**Trypanosoma cruzi MOQ_005557 (Paraflagellar rod component, putative) [K2M6S7]**

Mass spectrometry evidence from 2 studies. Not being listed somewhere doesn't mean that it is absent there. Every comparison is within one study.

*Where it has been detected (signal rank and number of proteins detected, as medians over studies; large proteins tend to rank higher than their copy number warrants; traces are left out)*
cultured cells	#1000 of 1900 (1 study)
cultured cells	#2200 of 3200 (1 study)

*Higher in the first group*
Trypanosoma cruzi Sylvio X10 metacyclic trypomastigotes purified from culture vs Trypanosoma cruzi Sylvio X10 epimastigotes from axenic culture; metacyclic trypomastigotes vs epimastigotes: 2.8x (n=4)
Trypanosoma cruzi Sylvio X10 cell culture-derived trypomastigotes from infected H9-C2 cardiomyocyte cultures vs Trypanosoma cruzi Sylvio X10 epimastigotes from axenic culture; cell-derived trypomastigotes vs epimastigotes: 2x (n=4)